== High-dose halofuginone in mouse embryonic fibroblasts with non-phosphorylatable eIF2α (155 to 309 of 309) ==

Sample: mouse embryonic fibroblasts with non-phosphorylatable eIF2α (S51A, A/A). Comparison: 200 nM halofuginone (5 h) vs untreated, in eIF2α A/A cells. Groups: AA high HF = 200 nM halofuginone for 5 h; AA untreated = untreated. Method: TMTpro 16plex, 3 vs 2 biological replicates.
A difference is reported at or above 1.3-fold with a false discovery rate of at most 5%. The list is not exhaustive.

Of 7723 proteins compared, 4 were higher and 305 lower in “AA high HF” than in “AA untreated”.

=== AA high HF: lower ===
Timm17a: 1.5×; Dazap2: 1.5×; Fam111a: 1.5×; Dcaf15: 1.5×; Thbs3: 1.5×; Pomp: 1.5×; Cdk4: 1.5×; Mns1: 1.5×; Plat: 1.5×; Cmip: 1.5×; Col12a1: 1.5×; Ecm1: 1.5×; Cx3cl1: 1.5×; Col2a1: 1.5×; Tmbim6: 1.5×; Mtss1: 1.5×; Prr11: 1.5×; Atf7: 1.5×; Dtl: 1.5×; Slf1: 1.5×; Plk1: 1.5×; Maged1: 1.5×; Loxl2: 1.5×; Ltbp3: 1.5×; Vasn: 1.5×; Alas1: 1.5×; Usp33: 1.5×; Btg3: 1.5×.
Tbrg1: 1.5×; Tnks: 1.5×; Tgfbr2: 1.5×; Clspn: 1.5×; Gabarapl1: 1.5×; Msantd4: 1.5×; Swi5: 1.5×; Gpsm2: 1.4×; Ccnb2: 1.4×; D17H6S56E-5: 1.4×; Lmo4: 1.4×; Zbtb1: 1.4×; Masp1: 1.4×; Tmub2: 1.4×; Etnk1: 1.4×; Rnf115: 1.4×; Axl: 1.4×; Cstpp1: 1.4×; Ifrd1: 1.4×; Cep44: 1.4×; Scnm1: 1.4×; Ube2s: 1.4×; Klf6: 1.4×; Tgfb2: 1.4×; Fbxl3: 1.4×; Ptprf: 1.4×; Ireb2: 1.4×; Lrrcc1: 1.4×.
Mtbp: 1.4×; Ect2: 1.4×; Mknk1: 1.4×; Trim44: 1.4×; Uhrf1: 1.4×; Ddr1: 1.4×; Ube2c: 1.4×; Jdp2: 1.4×; Ctnnal1: 1.4×; Rnf168: 1.4×; Uck2: 1.4×; Rnf181: 1.4×; Nrp1: 1.4×; Thbs1: 1.4×; Nfx1: 1.4×; Appbp2: 1.4×; Rhobtb3: 1.4×; Kmt5a: 1.4×; Col6a1: 1.4×; Csnk1e: 1.4×; Nek6: 1.4×; Cdkn1b: 1.4×; Mfge8: 1.4×; Tfap4: 1.4×; Coa5: 1.4×; Timp2: 1.4×; Ung: 1.4×; Pax9/Pax1: 1.4×.
Cenph: 1.4×; Syf2: 1.4×; Mef2a: 1.4×; Kct2: 1.4×; Ccne1: 1.4×; Sqle: 1.4×; Ptx3: 1.4×; Rnf6: 1.4×; Zfp275: 1.4×; Ddr2: 1.4×; Mpzl1: 1.4×; Wls: 1.4×; Eapp: 1.4×; Lzts2: 1.4×; Wee1: 1.4×; Fbln2: 1.4×; Tspan9: 1.4×; Ltv1: 1.4×; Trim26: 1.4×; Lias: 1.3×; Herpud1: 1.3×; Pmf1: 1.3×; Tsen34: 1.3×; Kdm4a: 1.3×; Csf1: 1.3×; Ncbp2as2: 1.3×; Rbfa: 1.3×; Fn1: 1.3×.
Apex2: 1.3×; Aar2: 1.3×; Fignl1: 1.3×; Ube2j2: 1.3×; Racgap1: 1.3×; Rarg: 1.3×; Txndc9: 1.3×; 4933434E20Rik: 1.3×; Ift57: 1.3×; Diaph3: 1.3×; Sinhcaf: 1.3×; Serpine1: 1.3×; Efemp2: 1.3×; Dzip1l: 1.3×; Fnip1: 1.3×; Pwwp3a: 1.3×; Otud5: 1.3×; Suv39h1: 1.3×; Fez2: 1.3×; Lgals8: 1.3×; Frmd6: 1.3×; Pxdn: 1.3×; Fem1b: 1.3×; Amotl2: 1.3×; Tmem131: 1.3×; Rdh10: 1.3×; Prnp: 1.3×; Sox9: 1.3×.
Ash1l: 1.3×; Col8a1: 1.3×; Arid5b: 1.3×; Tinagl1: 1.3×; Fbxw8: 1.3×; Klhl20: 1.3×; Tnk2: 1.3×; Sfr1: 1.3×; Btbd1: 1.3×; Gpc1: 1.3×; Ptprk: 1.3×; Fam110a: 1.3×; Ccnb1: 1.3×; Mmp14: 1.3×; Selenok: 1.3×.